# UTP--glucose-1-phosphate uridylyltransferase (LOC100790112), Glycine max

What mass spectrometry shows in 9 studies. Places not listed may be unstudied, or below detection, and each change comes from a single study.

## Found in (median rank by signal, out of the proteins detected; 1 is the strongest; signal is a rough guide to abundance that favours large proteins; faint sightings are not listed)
• root — #29 of 5500 (1 study)
• radicle — #30 of 3100 (1 study)
• alternative protein food — #180 of 4300 (1 study)
• miso (microbial community with Glycine max) — #120 of 1200 (1 study)
• tofu — #140 of 1300 (1 study)
• leaf — #180 of 1800 (4 studies, 62 to 290)
• seed — #360 of 3500 (1 study)
• leaf (Glycine max with Tetranychus urticae) — #250 of 840 (1 study)
• tempeh (microbial community with Glycine max) — #310 of 1100 (1 study)

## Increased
• first trifoliate leaves of soybean (Williams 82) seedlings grown hydroponically; low phosphate vs high phosphate: 2.6-fold (n=3)